# Inositol-3-phosphate synthase (INO1), Candida albicans

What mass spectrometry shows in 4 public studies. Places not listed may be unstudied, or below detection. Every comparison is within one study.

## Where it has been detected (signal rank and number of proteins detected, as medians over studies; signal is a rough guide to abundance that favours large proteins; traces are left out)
• cultured cells	no. 330 of 3600 (3 studies, 7 to 1600)
• bone marrow-derived macrophages (Mus musculus with Candida albicans)	no. 1000 of 9300 (1 study)

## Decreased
• Candida albicans SC5314 cells | Spider medium vs YNB minimal medium | 8.4-fold (n=4)
• Candida albicans cells | gid5 deletion vs wild type | 2.6-fold (n=3)